PP_0563 (Response regulator), Pseudomonas putida

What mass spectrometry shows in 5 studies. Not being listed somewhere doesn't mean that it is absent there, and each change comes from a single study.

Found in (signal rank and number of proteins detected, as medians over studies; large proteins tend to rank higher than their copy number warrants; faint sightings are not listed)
- cultured cells: rank 1400 of 2200 (3 studies, 1300 to 1500)

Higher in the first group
- 0.5 uM PQQ vs DMSO, start-phase culture, in Pseudomonas putida KT2440 cells: 3x (n=4)
- 50 uM PQQ vs DMSO, start-phase culture, in Pseudomonas putida KT2440 cells: 4x (n=4)

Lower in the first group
- isoprenol vs no isoprenol, in Pseudomonas putida KT2440 strain HGL0496 cultured in M9 glucose medium: 25x (n=3)
- isoprenol vs no isoprenol, in Pseudomonas putida KT2440 strain HGL0640 cultured in M9 glucose medium: 9.1x (n=3)
- evolved strain LSM1 vs parental strain JE3692, both in glucose minimal medium, in cells of engineered Pseudomonas putida KT2440 strains: quantified only in Parental glucose (n=4)
- 24 h vs 8 h in deepwell plates, in Pseudomonas putida KT2440 engineered strain 2595: quantified only in deepwell 8 h (n=3)
- 48 h vs 8 h in deepwell plates, in Pseudomonas putida KT2440 engineered strain 2595: quantified only in deepwell 8 h (n=3)
- 24 h vs 8 h in tubes, in Pseudomonas putida KT2440 engineered strain 2595: 10x (n=3)
- 48 h vs 8 h in tubes, in Pseudomonas putida KT2440 engineered strain 2595: quantified only in tube 8 h (n=3)